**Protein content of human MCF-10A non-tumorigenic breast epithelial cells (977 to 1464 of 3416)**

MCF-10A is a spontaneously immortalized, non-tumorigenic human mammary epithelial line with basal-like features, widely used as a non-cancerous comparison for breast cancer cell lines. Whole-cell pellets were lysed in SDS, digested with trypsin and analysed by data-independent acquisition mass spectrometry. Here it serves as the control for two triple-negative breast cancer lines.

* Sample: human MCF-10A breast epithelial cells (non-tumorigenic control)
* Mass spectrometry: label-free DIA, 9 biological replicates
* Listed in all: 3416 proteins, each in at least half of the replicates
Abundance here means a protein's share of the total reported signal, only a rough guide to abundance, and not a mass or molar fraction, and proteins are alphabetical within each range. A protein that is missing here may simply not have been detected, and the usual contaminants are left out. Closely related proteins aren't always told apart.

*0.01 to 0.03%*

| gene | name |
| --- | --- |
| AACS | Acetoacetyl-CoA synthetase |
| ABCE1 | ATP-binding cassette sub-family E member 1 |
| ABCF2 | ATP-binding cassette sub-family F member 2 |
| ACP1 | Low molecular weight phosphotyrosine protein phosphatase |
| ACTR1A | Alpha-centractin |
| AFG3L2 | Mitochondrial inner membrane m-AAA protease component AFG3L2 |
| AK1 | Adenylate kinase isoenzyme 1 |
| ALDH1B1 | Aldehyde dehydrogenase X, mitochondrial |
| ANP32E | Acidic leucine-rich nuclear phosphoprotein 32 family member E |
| ANXA7 | Annexin A7 |
| AP1G1 | AP-1 complex subunit gamma-1 |
| AP2B1 | AP-2 complex subunit beta |
| ARHGEF1 | Rho guanine nucleotide exchange factor 1 |
| ARHGEF2 | Rho guanine nucleotide exchange factor 2 |
| ATL3 | Atlastin-3 |
| ATP2B4 | Plasma membrane calcium-transporting ATPase 4 |
| ATP6V1A | V-type proton ATPase catalytic subunit A |
| ATP6V1B2 | V-type proton ATPase subunit B, brain isoform |
| BCAT2 | Branched-chain-amino-acid aminotransferase, mitochondrial |
| BLVRA | Biliverdin reductase A |
| BOP1 | Ribosome biogenesis protein BOP1 |
| BPNT1 | 3'(2'),5'-bisphosphate nucleotidase 1 |
| BZW2 | eIF5-mimic protein 1 |
| CAPRIN1 | Caprin-1 |
| CASP3 | Caspase-3 |
| CBX3 | Chromobox protein homolog 3 |
| CCAR2 | Cell cycle and apoptosis regulator protein 2 |
| CCDC124 | Coiled-coil domain-containing protein 124 |
| CD82 | CD82 antigen |
| CDIPT | CDP-diacylglycerol--inositol 3-phosphatidyltransferase |
| CHMP4B | Charged multivesicular body protein 4b |
| CISD2 | CDGSH iron-sulfur domain-containing protein 2 |
| CKAP5 | Cytoskeleton-associated protein 5 |
| CLPP | ATP-dependent Clp protease proteolytic subunit, mitochondrial |
| CNDP2 | Cytosolic non-specific dipeptidase |
| COA7 | Cytochrome c oxidase assembly factor 7 |
| COPZ1 | Coatomer subunit zeta-1 |
| COQ9 | Ubiquinone biosynthesis protein COQ9, mitochondrial |
| COX7A2 | Cytochrome c oxidase subunit 7A2, mitochondrial |
| COX7C | Cytochrome c oxidase subunit 7C, mitochondrial |
| CPNE3 | Copine-3 |
| CRYBG1 | Beta/gamma crystallin domain-containing protein 1 |
| CSNK2A1 | Casein kinase II subunit alpha |
| CTNND1 | Catenin delta-1 |
| CTSA | Lysosomal protective protein |
| CYB5A | Cytochrome b5 |
| DAD1 | Dolichyl-diphosphooligosaccharide--protein glycosyltransferase subunit DAD1 |
| DAZAP1 | DAZ-associated protein 1 |
| DCTN4 | Dynactin subunit 4 |
| DDB1 | DNA damage-binding protein 1 |
| DDX23 | Probable ATP-dependent RNA helicase DDX23 |
| DDX39A | ATP-dependent RNA helicase DDX39A |
| DDX5 | Probable ATP-dependent RNA helicase DDX5 |
| DENR | Density-regulated protein |
| DGKA | Diacylglycerol kinase alpha |
| DIAPH1 | Protein diaphanous homolog 1 |
| DKC1 | H/ACA ribonucleoprotein complex subunit DKC1 |
| DNAJA2 | DnaJ homolog subfamily A member 2 |
| DNAJA3 | DnaJ homolog subfamily A member 3, mitochondrial |
| DNAJC11 | DnaJ homolog subfamily C member 11 |
| DPP3 | Dipeptidyl peptidase 3 |
| DTYMK | Thymidylate kinase |
| EGFR | Epidermal growth factor receptor |
| EHD4 | EH domain-containing protein 4 |
| EIF2B5 | Translation initiation factor eIF2B subunit epsilon |
| EIF3B | Eukaryotic translation initiation factor 3 subunit B |
| EIF3C | Eukaryotic translation initiation factor 3 subunit C |
| EIF3E | Eukaryotic translation initiation factor 3 subunit E |
| EIF3I | Eukaryotic translation initiation factor 3 subunit I |
| EIF3M | Eukaryotic translation initiation factor 3 subunit M |
| EIF5 | Eukaryotic translation initiation factor 5 |
| ELOB | Elongin-B |
| ELOC | Elongin-C |
| EMC1 | ER membrane protein complex subunit 1 |
| EMD | Emerin |
| EML4 | Echinoderm microtubule-associated protein-like 4 |
| ENAH | Protein enabled homolog |
| ERGIC1 | Endoplasmic reticulum-Golgi intermediate compartment protein 1 |
| ERLIN2 | Erlin-2 |
| ESYT2 | Extended synaptotagmin-2 |
| ETF1 | Eukaryotic peptide chain release factor subunit 1 |
| FAM98B | Protein FAM98B |
| FIS1 | Mitochondrial fission 1 protein |
| G6PD | Glucose-6-phosphate 1-dehydrogenase |
| GATD3 | Glutamine amidotransferase-like class 1 domain-containing protein 3, mitochondrial |
| GLOD4 | Glyoxalase domain-containing protein 4 |
| GLRX3 | Glutaredoxin-3 |
| GLS | Glutaminase kidney isoform, mitochondrial |
| GNB2 | Guanine nucleotide-binding protein G(I)/G(S)/G(T) subunit beta-2 |
| H1-0 | Histone H1.0 |
| H1-10 | Histone H1.10 |
| HDHD5 | Haloacid dehalogenase-like hydrolase domain-containing 5 |
| HEXB | Beta-hexosaminidase subunit beta |
| HIBADH | 3-hydroxyisobutyrate dehydrogenase, mitochondrial |
| HINT2 | Adenosine 5'-monophosphoramidase HINT2 |
| HMGA1 | High mobility group protein HMG-I/HMG-Y |
| HMGCS1 | Hydroxymethylglutaryl-CoA synthase, cytoplasmic |
| HMGN2 | Non-histone chromosomal protein HMG-17 |
| HMGN5 | High mobility group nucleosome-binding domain-containing protein 5 |
| HNRNPA0 | Heterogeneous nuclear ribonucleoprotein A0 |
| HNRNPUL2 | Heterogeneous nuclear ribonucleoprotein U-like protein 2 |
| IDH3B | Isocitrate dehydrogenase [NAD] subunit beta, mitochondrial |
| IL18 | Interleukin-18 |
| IRF6 | Interferon regulatory factor 6 |
| ITPR3 | Inositol 1,4,5-trisphosphate-gated calcium channel ITPR3 |
| JPT2 | Jupiter microtubule associated homolog 2 |
| KGD4 | Alpha-ketoglutarate dehydrogenase component 4 |
| LAD1 | Ladinin-1 |
| LETM1 | Mitochondrial proton/calcium exchanger protein |
| LMF2 | Lipase maturation factor 2 |
| LRBA | Lipopolysaccharide-responsive and beige-like anchor protein |
| LRRC47 | Leucine-rich repeat-containing protein 47 |
| LSM4 | U6 snRNA-associated Sm-like protein LSm4 |
| LSM6 | U6 snRNA-associated Sm-like protein LSm6 |
| LSM8 | U6 snRNA-associated Sm-like protein LSm8 |
| LYAR | Cell growth-regulating nucleolar protein |
| MAGOH/MAGOHB | Protein mago nashi homolog |
| MAP2K1 | Dual specificity mitogen-activated protein kinase kinase 1 |
| MARCKS | Myristoylated alanine-rich C-kinase substrate |
| MARS1 | Methionine--tRNA ligase, cytoplasmic |
| MCM2 | DNA replication licensing factor MCM2 |
| MCM3 | DNA replication licensing factor MCM3 |
| MCM4 | DNA replication licensing factor MCM4 |
| MCM5 | DNA replication licensing factor MCM5 |
| MCM6 | DNA replication licensing factor MCM6 |
| ME1 | NADP-dependent malic enzyme |
| ME2 | NAD-dependent malic enzyme, mitochondrial |
| MEPCE | 7SK snRNA methylphosphate capping enzyme |
| MOGS | Mannosyl-oligosaccharide glucosidase |
| MRM3 | rRNA methyltransferase 3, mitochondrial |
| MRPS2 | Small ribosomal subunit protein uS2m |
| MRPS21 | Small ribosomal subunit protein bS21m |
| MRPS27 | Small ribosomal subunit protein mS27 |
| MRRF | Ribosome-recycling factor, mitochondrial |
| MYH10 | Myosin-10 |
| MYOF | Myoferlin |
| NAP1L4 | Nucleosome assembly protein 1-like 4 |
| NAT10 | RNA cytidine acetyltransferase |
| NCAPG | Condensin complex subunit 3 |
| NCLN | BOS complex subunit NCLN |
| NDUFA7 | NADH dehydrogenase [ubiquinone] 1 alpha subcomplex subunit 7 |
| NDUFAF2 | NADH dehydrogenase [ubiquinone] 1 alpha subcomplex assembly factor 2 |
| NDUFB1 | NADH dehydrogenase [ubiquinone] 1 beta subcomplex subunit 1 |
| NDUFB8 | NADH dehydrogenase [ubiquinone] 1 beta subcomplex subunit 8, mitochondrial |
| NDUFS4 | NADH dehydrogenase [ubiquinone] iron-sulfur protein 4, mitochondrial |
| NDUFS5 | NADH dehydrogenase [ubiquinone] iron-sulfur protein 5 |
| NDUFV2 | NADH dehydrogenase [ubiquinone] flavoprotein 2, mitochondrial |
| NHP2 | H/ACA ribonucleoprotein complex subunit 2 |
| NIBAN2 | Protein Niban 2 |
| NIFK | MKI67 FHA domain-interacting nucleolar phosphoprotein |
| NIT2 | Omega-amidase NIT2 |
| NLE1 | Notchless protein homolog 1 |
| NOLC1 | Nucleolar and coiled-body phosphoprotein 1 |
| NOP10 | H/ACA ribonucleoprotein complex subunit 3 |
| NT5E | 5'-nucleotidase |
| NUCB1 | Nucleobindin-1 |
| NUDT5 | ADP-sugar pyrophosphatase |
| NUP155 | Nuclear pore complex protein Nup155 |
| NUP205 | Nuclear pore complex protein Nup205 |
| NUP98 | Nuclear pore complex protein Nup98-Nup96 |
| PAFAH1B1 | Platelet-activating factor acetylhydrolase IB subunit beta |
| PCMT1 | Protein-L-isoaspartate(D-aspartate) O-methyltransferase |
| PCNP | PEST proteolytic signal-containing nuclear protein |
| PDCD4 | Programmed cell death protein 4 |
| PDCD5 | Programmed cell death protein 5 |
| PDLIM5 | PDZ and LIM domain protein 5 |
| PFDN5 | Prefoldin subunit 5 |
| PGM1 | Phosphoglucomutase-1 |
| PGRMC2 | Membrane-associated progesterone receptor component 2 |
| PICALM | Phosphatidylinositol-binding clathrin assembly protein |
| PITPNB | Phosphatidylinositol transfer protein beta isoform |
| PMPCA | Mitochondrial-processing peptidase subunit alpha |
| PMPCB | Mitochondrial-processing peptidase subunit beta |
| POLR1E | DNA-directed RNA polymerase I subunit RPA49 |
| POLR2E | DNA-directed RNA polymerases I, II, and III subunit RPABC1 |
| PPL | Periplakin |
| PPP1CB | Serine/threonine-protein phosphatase PP1-beta catalytic subunit |
| PPP1R7 | Protein phosphatase 1 regulatory subunit 7 |
| PPP2R2A | Serine/threonine-protein phosphatase 2A 55 kDa regulatory subunit B alpha isoform |
| PPP5C | Serine/threonine-protein phosphatase 5 |
| PRKACA | cAMP-dependent protein kinase catalytic subunit alpha |
| PRMT1 | Protein arginine N-methyltransferase 1 |
| PRMT5 | Protein arginine N-methyltransferase 5 |
| PRPF19 | Pre-mRNA-processing factor 19 |
| PRPF40A | Pre-mRNA-processing factor 40 homolog A |
| PSMA2 | Proteasome subunit alpha type-2 |
| PSMB3 | Proteasome subunit beta type-3 |
| PSMC4 | 26S proteasome regulatory subunit 6B |
| PSMD1 | 26S proteasome non-ATPase regulatory subunit 1 |
| PSMD11 | 26S proteasome non-ATPase regulatory subunit 11 |
| PSMD4 | 26S proteasome non-ATPase regulatory subunit 4 |
| PSMD9 | 26S proteasome non-ATPase regulatory subunit 9 |
| PSME2 | Proteasome activator complex subunit 2 |
| PSPC1 | Paraspeckle component 1 |
| PUF60 | Poly(U)-binding-splicing factor PUF60 |
| PURA | Transcriptional activator protein Pur-alpha |
| QDPR | Dihydropteridine reductase |
| RAB18 | Ras-related protein Rab-18 |
| RAB27B | Ras-related protein Rab-27B |
| RAB3GAP1 | Rab3 GTPase-activating protein catalytic subunit |
| RABGGTA | Geranylgeranyl transferase type-2 subunit alpha |
| RALA | Ras-related protein Ral-A |
| RALY | RNA-binding protein Raly |
| RASA1 | Ras GTPase-activating protein 1 |
| RBM12 | RNA-binding protein 12 |
| RCC1 | Regulator of chromosome condensation |
| RDX | Radixin |
| RPF2 | Ribosome production factor 2 homolog |
| RPL37 | Large ribosomal subunit protein eL37 |
| RPL38 | Large ribosomal subunit protein eL38 |
| RRP1 | Ribosomal RNA processing protein 1 homolog A |
| RTRAF | RNA transcription, translation and transport factor protein |
| SAFB | Scaffold attachment factor B1 |
| SBDS | Ribosome maturation protein SBDS |
| SCARB2 | Lysosome membrane protein 2 |
| SDCBP | Syntenin-1 |
| SEC22B | Vesicle-trafficking protein SEC22b |
| SEC23B | Protein transport protein Sec23B |
| SEC31A | Protein transport protein Sec31A |
| SEC62 | Translocation protein SEC62 |
| SEPTIN2 | Septin-2 |
| SEPTIN7 | Septin-7 |
| SF1 | Splicing factor 1 |
| SF3A1 | Splicing factor 3A subunit 1 |
| SF3A3 | Splicing factor 3A subunit 3 |
| SFXN3 | Sideroflexin-3 |
| SH3GL1 | Endophilin-A2 |
| SLC25A11 | Mitochondrial 2-oxoglutarate/malate carrier protein |
| SLC25A22 | Mitochondrial glutamate carrier 1 |
| SLC25A24 | Mitochondrial adenyl nucleotide antiporter SLC25A24 |
| SLC35A4 | SLC35A4 upstream open reading frame protein |
| SLC7A1 | High affinity cationic amino acid transporter 1 |
| SMS | Spermine synthase |
| SNRNP200 | U5 small nuclear ribonucleoprotein 200 kDa helicase |
| SNRPB2 | U2 small nuclear ribonucleoprotein B'' |
| SNRPE | Small nuclear ribonucleoprotein E |
| SNX6 | Sorting nexin-6 |
| SORD | Sorbitol dehydrogenase |
| SPR | Sepiapterin reductase |
| SRM | Spermidine synthase |
| SRP68 | Signal recognition particle subunit SRP68 |
| SRRM2 | Serine/arginine repetitive matrix protein 2 |
| SUMF2 | Inactive C-alpha-formylglycine-generating enzyme 2 |
| SUPT16H | FACT complex subunit SPT16 |
| SYNE2 | Nesprin-2 |
| SYPL1 | Synaptophysin-like protein 1 |
| TARDBP | TAR DNA-binding protein 43 |
| TARS2 | Threonine--tRNA ligase, mitochondrial |
| TECR | Very-long-chain enoyl-CoA reductase |
| TIAL1 | Nucleolysin TIAR |
| TIMM44 | Mitochondrial import inner membrane translocase subunit TIM44 |
| TM9SF3 | Transmembrane 9 superfamily member 3 |
| TMED2 | Transmembrane emp24 domain-containing protein 2 |
| TMEM205 | Transmembrane protein 205 |
| TMX1 | Thioredoxin-related transmembrane protein 1 |
| TMX3 | Protein disulfide-isomerase TMX3 |
| TP53I3 | Quinone oxidoreductase PIG3 |
| TPM1 | Tropomyosin alpha-1 chain |
| TPP2 | Tripeptidyl-peptidase 2 |
| TPR | Nucleoprotein TPR |
| TRMT1 | tRNA (guanine(26)-N(2))-dimethyltransferase |
| TRMT10C | tRNA methyltransferase 10 homolog C |
| TRMT5 | tRNA (guanine(37)-N(1))-methyltransferase |
| TTLL12 | Tubulin--tyrosine ligase-like protein 12 |
| TYMP | Thymidine phosphorylase |
| U2AF1 | Splicing factor U2AF 35 kDa subunit |
| UAP1 | UDP-N-acetylhexosamine pyrophosphorylase |
| UBE2K | Ubiquitin-conjugating enzyme E2 K |
| UBE2M | NEDD8-conjugating enzyme Ubc12 |
| UFM1 | Ubiquitin-fold modifier 1 |
| UQCR10 | Cytochrome b-c1 complex subunit 9 |
| USP14 | Ubiquitin carboxyl-terminal hydrolase 14 |
| USP9X | Ubiquitin carboxyl-terminal hydrolase 9X |
| VAT1 | Synaptic vesicle membrane protein VAT-1 homolog |
| VPS35 | Vacuolar protein sorting-associated protein 35 |
| WDR43 | WD repeat-containing protein 43 |
| XPO1 | Exportin-1 |
| ZMPSTE24 | CAAX prenyl protease 1 homolog |
| ZYX | Zyxin |

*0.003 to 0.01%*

| gene name | name |
| --- | --- |
| ACAA1 | 3-ketoacyl-CoA thiolase, peroxisomal |
| ACAD9 | Complex I assembly factor ACAD9, mitochondrial |
| ACOT13 | Acyl-coenzyme A thioesterase 13 |
| ACOT9 | Acyl-coenzyme A thioesterase 9, mitochondrial |
| ACTL6A | Actin-like protein 6A |
| ADRM1 | Proteasomal ubiquitin receptor ADRM1 |
| AIMP2 | Aminoacyl tRNA synthase complex-interacting multifunctional protein 2 |
| ALDH1L2 | Mitochondrial 10-formyltetrahydrofolate dehydrogenase |
| ALG5 | Dolichyl-phosphate beta-glucosyltransferase |
| ALOX15B | Polyunsaturated fatty acid lipoxygenase ALOX15B |
| ANXA11 | Annexin A11 |
| AP2A1 | AP-2 complex subunit alpha-1 |
| AP2S1 | AP-2 complex subunit sigma |
| ARF6 | ADP-ribosylation factor 6 |
| ARFGAP2 | ADP-ribosylation factor GTPase-activating protein 2 |
| ARHGDIB | Rho GDP-dissociation inhibitor 2 |
| ARPC1A | Actin-related protein 2/3 complex subunit 1A |
| ATAD1 | Outer mitochondrial transmembrane helix translocase |
| ATP2B1 | Plasma membrane calcium-transporting ATPase 1 |
| ATP6V1G1 | V-type proton ATPase subunit G 1 |
| BAX | Apoptosis regulator BAX |
| BCLAF1 | Bcl-2-associated transcription factor 1 |
| BID | BH3-interacting domain death agonist |
| BLVRB | Flavin reductase (NADPH) |
| BTF3 | Transcription factor BTF3 |
| CARS1 | Cysteine--tRNA ligase, cytoplasmic |
| CD99 | CD99 antigen |
| CDV3 | Protein CDV3 homolog |
| CEBPZ | CCAAT/enhancer-binding protein zeta |
| CELF1 | CUGBP Elav-like family member 1 |
| CES2 | Cocaine esterase |
| CIAPIN1 | Anamorsin |
| COL17A1 | Collagen alpha-1(XVII) chain |
| COPB1 | Coatomer subunit beta |
| COPS4 | COP9 signalosome complex subunit 4 |
| CORO1B | Coronin-1B |
| CPT2 | Carnitine O-palmitoyltransferase 2, mitochondrial |
| CUL4B | Cullin-4B |
| CYFIP1 | Cytoplasmic FMR1-interacting protein 1 |
| CYRIB | CYFIP-related Rac1 interactor B |
| DBT | Lipoamide acyltransferase component of branched-chain alpha-keto acid dehydrogenase complex, mitochondrial |
| DFFA | DNA fragmentation factor subunit alpha |
| DHTKD1 | 2-oxoadipate dehydrogenase complex component E1 |
| DNAJC10 | DnaJ homolog subfamily C member 10 |
| DNAJC9 | DnaJ homolog subfamily C member 9 |
| DNM1L | Dynamin-1-like protein |
| DRG1 | Developmentally-regulated GTP-binding protein 1 |
| ECHDC1 | Ethylmalonyl-CoA decarboxylase |
| ECPAS | Proteasome adapter and scaffold protein ECM29 |
| EFHD2 | EF-hand domain-containing protein D2 |
| EHD1 | EH domain-containing protein 1 |
| EIF2A | Eukaryotic translation initiation factor 2A |
| EIF3D | Eukaryotic translation initiation factor 3 subunit D |
| EMC7 | Endoplasmic reticulum membrane protein complex subunit 7 |
| EML2 | Echinoderm microtubule-associated protein-like 2 |
| ENSA | Alpha-endosulfine |
| ERLIN1 | Erlin-1 |
| FAF2 | FAS-associated factor 2 |
| FAM3C | Protein FAM3C |
| FARSA | Phenylalanine--tRNA ligase alpha subunit |
| FARSB | Phenylalanine--tRNA ligase beta subunit |
| FDFT1 | Squalene synthase |
| FDX1 | Adrenodoxin, mitochondrial |
| FECH | Ferrochelatase, mitochondrial |
| FEN1 | Flap endonuclease 1 |
| FKBP9 | Peptidyl-prolyl cis-trans isomerase FKBP9 |
| FLII | Protein flightless-1 homolog |
| FNDC3A | Fibronectin type-III domain-containing protein 3A |
| FTL | Ferritin light chain |
| G3BP2 | Ras GTPase-activating protein-binding protein 2 |
| GADD45GIP1 | Large ribosomal subunit protein mL64 |
| GBA1 | Lysosomal acid glucosylceramidase |
| GFPT1 | Glutamine--fructose-6-phosphate aminotransferase [isomerizing] 1 |
| GLB1 | Beta-galactosidase |
| GLUL | Glutamine synthetase |
| GMPS | GMP synthase [glutamine-hydrolyzing] |
| GNS | N-acetylglucosamine-6-sulfatase |
| GORASP2 | Golgi reassembly-stacking protein 2 |
| GRN | Progranulin |
| GSN | Gelsolin |
| GSR | Glutathione reductase, mitochondrial |
| GTPBP4 | GTP-binding protein 4 |
| H1-3 | Histone H1.3 |
| HACD3 | Very-long-chain (3R)-3-hydroxyacyl-CoA dehydratase 3 |
| HDAC1 | Histone deacetylase 1 |
| HK2 | Hexokinase-2 |
| HMGN1 | Non-histone chromosomal protein HMG-14 |
| HPRT1 | Hypoxanthine-guanine phosphoribosyltransferase |
| HSDL2 | Hydroxysteroid dehydrogenase-like protein 2 |
| HSP90AA4P | Putative heat shock protein HSP 90-alpha A4 |
| IDE | Insulin-degrading enzyme |
| IDI1 | Isopentenyl-diphosphate Delta-isomerase 1 |
| IFI16 | Gamma-interferon-inducible protein 16 |
| IGF2BP2 | Insulin-like growth factor 2 mRNA-binding protein 2 |
| IGF2BP3 | Insulin-like growth factor 2 mRNA-binding protein 3 |
| IRF3 | Interferon regulatory factor 3 |
| KIF5B | Kinesin-1 heavy chain |
| KPNA2 | Importin subunit alpha-1 |
| KTN1 | Kinectin |
| KYNU | Kynureninase |
| LRRFIP1 | Leucine-rich repeat flightless-interacting protein 1 |
| LSM3 | U6 snRNA-associated Sm-like protein LSm3 |
| LUC7L | Putative RNA-binding protein Luc7-like 1 |
| LYPLA2 | Acyl-protein thioesterase 2 |
| LYPLAL1 | Lysophospholipase-like protein 1 |
| MAT2B | Methionine adenosyltransferase 2 subunit beta |
| MCM7 | DNA replication licensing factor MCM7 |
| MCMBP | Mini-chromosome maintenance complex-binding protein |
| MPST | 3-mercaptopyruvate sulfurtransferase |
| MRE11 | Double-strand break repair protein MRE11 |
| MRPL1 | Large ribosomal subunit protein uL1m |
| MRPL22 | Large ribosomal subunit protein uL22m |
| MRPL3 | Large ribosomal subunit protein uL3m |
| MRPL37 | Large ribosomal subunit protein mL37 |
| MRPL38 | Large ribosomal subunit protein mL38 |
| MRPL43 | Large ribosomal subunit protein mL43 |
| MRPL47 | Large ribosomal subunit protein uL29m |
| MRPS22 | Small ribosomal subunit protein mS22 |
| MRPS26 | Small ribosomal subunit protein mS26 |
| MTA2 | Metastasis-associated protein MTA2 |
| MUC1 | Mucin-1 |
| NANS | N-acetylneuraminate-9-phosphate synthase |
| NDUFA6 | NADH dehydrogenase [ubiquinone] 1 alpha subcomplex subunit 6 |
| NDUFB10 | NADH dehydrogenase [ubiquinone] 1 beta subcomplex subunit 10 |
| NDUFB3 | NADH dehydrogenase [ubiquinone] 1 beta subcomplex subunit 3 |
| NDUFB4 | NADH dehydrogenase [ubiquinone] 1 beta subcomplex subunit 4 |
| NDUFB9 | NADH dehydrogenase [ubiquinone] 1 beta subcomplex subunit 9 |
| NOC2L | Nucleolar complex protein 2 homolog |
| NOP2 | 28S rRNA (cytosine(4447)-C(5))-methyltransferase |
| NPEPPS | Puromycin-sensitive aminopeptidase |
| NSF | Vesicle-fusing ATPase |
| NSFL1C | NSFL1 cofactor p47 |
| NUDT21 | Cleavage and polyadenylation specificity factor subunit 5 |
| NXF1 | Nuclear RNA export factor 1 |
| OTUB1 | Ubiquitin thioesterase OTUB1 |
| OXSR1 | Serine/threonine-protein kinase OSR1 |
| P4HA1 | Prolyl 4-hydroxylase subunit alpha-1 |
| PAFAH1B3 | Platelet-activating factor acetylhydrolase IB subunit alpha1 |
| PALLD | Palladin |
| PC | Pyruvate carboxylase, mitochondrial |
| PCBD1 | Pterin-4-alpha-carbinolamine dehydratase |
| PDCD6 | Programmed cell death protein 6 |
| PES1 | Pescadillo homolog |
| PFDN6 | Prefoldin subunit 6 |
| PFKM | ATP-dependent 6-phosphofructokinase, muscle type |
| PLBD2 | Putative phospholipase B-like 2 |
| PML | Protein PML |
| PMVK | Phosphomevalonate kinase |
| PNPT1 | Polyribonucleotide nucleotidyltransferase 1, mitochondrial |
| POLR1C | DNA-directed RNA polymerases I and III subunit RPAC1 |
| PRPF3 | U4/U6 small nuclear ribonucleoprotein Prp3 |
| PSEN2 | Presenilin-2 |
| PSIP1 | PC4 and SFRS1-interacting protein |
| PSMC6 | 26S proteasome regulatory subunit 10B |
| PSMD6 | 26S proteasome non-ATPase regulatory subunit 6 |
| PSMD7 | 26S proteasome non-ATPase regulatory subunit 7 |
| PYCR2 | Pyrroline-5-carboxylate reductase 2 |
| QARS1 | Glutamine--tRNA ligase |
| RAD50 | DNA repair protein RAD50 |
| RANBP2 | E3 SUMO-protein ligase RanBP2 |
| RRAS2 | Ras-related protein R-Ras2 |
| RRM1 | Ribonucleoside-diphosphate reductase large subunit |
| SAE1 | SUMO-activating enzyme subunit 1 |
| SAFB2 | Scaffold attachment factor B2 |
| SAR1B | Small COPII coat GTPase SAR1B |
| SARG | Specifically androgen-regulated gene protein |
| SCAMP1 | Secretory carrier-associated membrane protein 1 |
| SCAMP3 | Secretory carrier-associated membrane protein 3 |
| SCARB1 | Scavenger receptor class B member 1 |
| SEC13 | Protein SEC13 homolog |
| SEC63 | Translocation protein SEC63 homolog |
| SERPINB6 | Serpin B6 |
| SH3PXD2B | SH3 and PX domain-containing protein 2B |
| SIGMAR1 | Sigma non-opioid intracellular receptor 1 |
| SLC43A3 | Equilibrative nucleobase transporter 1 |
| SMAD2 | Mothers against decapentaplegic homolog 2 |
| SNX2 | Sorting nexin-2 |
| SNX3 | Sorting nexin-3 |
| SRSF11 | Serine/arginine-rich splicing factor 11 |
| STRN4 | Striatin-4 |
| STUB1 | E3 ubiquitin-protein ligase CHIP |
| SUGT1 | Protein SGT1 homolog |
| TAF15 | TATA-binding protein-associated factor 2N |
| THUMPD1 | THUMP domain-containing protein 1 |
| TIMM9 | Mitochondrial import inner membrane translocase subunit Tim9 |
| TM9SF2 | Transmembrane 9 superfamily member 2 |
| TMA7 | Translation machinery-associated protein 7 |
| TMCO1 | Calcium load-activated calcium channel |
| TMT1A | Thiol S-methyltransferase TMT1A |
| TNS4 | Tensin-4 |
| TOLLIP | Toll-interacting protein |
| TOMM70 | Mitochondrial import receptor subunit TOM70 |
| TOR1AIP1 | Torsin-1A-interacting protein 1 |
| TRIM25 | E3 ubiquitin/ISG15 ligase TRIM25 |
| TSFM | Elongation factor Ts, mitochondrial |
| TST | Thiosulfate sulfurtransferase |
| TXNL1 | Thioredoxin-like protein 1 |
| UBAP2L | Ubiquitin-associated protein 2-like |
| UBL5 | Ubiquitin-like protein 5 |
| UBLCP1 | Ubiquitin-like domain-containing CTD phosphatase 1 |
| USP10 | Ubiquitin carboxyl-terminal hydrolase 10 |
| VASP | Vasodilator-stimulated phosphoprotein |
| VKORC1 | Vitamin K epoxide reductase complex subunit 1 |
| VMA21 | Vacuolar ATPase assembly integral membrane protein VMA21 |
| VPS26A | Vacuolar protein sorting-associated protein 26A |
| VPS28 | Vacuolar protein sorting-associated protein 28 homolog |
| VSNL1 | Visinin-like protein 1 |
| XPOT | Exportin-T |
| YARS2 | Tyrosine--tRNA ligase, mitochondrial |